# Equol glucuronide

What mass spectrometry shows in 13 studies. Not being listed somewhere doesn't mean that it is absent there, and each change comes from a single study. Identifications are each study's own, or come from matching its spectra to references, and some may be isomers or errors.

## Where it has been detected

urine (Homo sapiens): 3 studies
blood serum (Mus musculus): 2 studies
blood plasma (Mus musculus): 2 studies
right ventricle (Rattus norvegicus): 2 studies
cerebrospinal fluid (Homo sapiens): 1 study
blood plasma (Mus musculus with Plasmodium chabaudi): 1 study
colon mucosa (Mus musculus): 1 study
proximal small intestine contents (Mus musculus): 1 study
mid small intestine contents (Mus musculus): 1 study
distal small intestine contents (Mus musculus): 1 study
blood plasma (Rattus norvegicus): 1 study

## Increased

luminal contents of the cecum of C57BL/6 mice | amoxicillin vs vehicle | 3.6× (n=6)

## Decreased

EDTA blood plasma of 10-month-old male db/db mice vs EDTA blood plasma of 10-month-old male db/m mice | db/db diabetic vs db/m control, both at daytime (ZT5) | 2× (n=4)
serum of adult male C57BL/6J mice | ozone vs air exposure, both on normal drinking water | 3.7× (n=8)
serum of adult male C57BL/6J mice | antibiotic cocktail vs normal drinking water, both exposed to air | quantified only in water air (n=7)
serum of mice | 8% hypoxia for 2 days vs normoxia | 2.4× (n=8)
luminal contents of the distal small intestine of C57BL/6 mice | amoxicillin vs vehicle | 3.8× (n=6)
luminal contents of the mid small intestine of C57BL/6 mice | amoxicillin vs vehicle | 5.6× (n=6)
luminal contents of the proximal small intestine of C57BL/6 mice | amoxicillin vs vehicle | 14× (n=6)